# KHDRBS1 (KH RNA binding domain containing, signal transduction associated 1) in Canis lupus

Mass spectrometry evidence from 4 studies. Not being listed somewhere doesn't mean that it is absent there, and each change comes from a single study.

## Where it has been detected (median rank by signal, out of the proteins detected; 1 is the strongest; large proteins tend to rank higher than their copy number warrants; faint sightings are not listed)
endothelial colony-forming cells; rank 810 of 7200 (1 study)
mammary tumor; rank 730 of 2000 (1 study)
SI-6 cells (Canis lupus familiaris with Influenza A virus); rank 700 of 1300 (1 study)
MDCK cells (Canis lupus familiaris with Influenza A virus); rank 700 of 1300 (1 study)

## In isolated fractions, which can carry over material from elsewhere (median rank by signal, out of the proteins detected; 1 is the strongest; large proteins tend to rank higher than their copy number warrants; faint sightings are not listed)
ileum, mucus; rank 920 of 3100 (1 study)